Staphylococcus aureus SAOUHSC_01408 (TelA-like protein SAOUHSC_01408)

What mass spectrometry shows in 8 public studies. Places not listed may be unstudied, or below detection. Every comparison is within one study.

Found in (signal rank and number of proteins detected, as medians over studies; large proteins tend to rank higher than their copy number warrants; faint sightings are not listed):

- cultured cells  no. 450 of 1500 (8 studies, middle half 430 to 520)

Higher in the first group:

- A549 cell infection environment vs TSB medium, in ciprofloxacin-resistant Staphylococcus aureus (strain NCTC 8325 background): 1.8x (n=3)
- TiO2 nanotube surface vs plain 3D-printed titanium surface, in Staphylococcus aureus NCTC 8325 bacteria adhered to 3D-printed Ti-6Al-4V ELI surfaces for 8 h: 1.6x (n=3)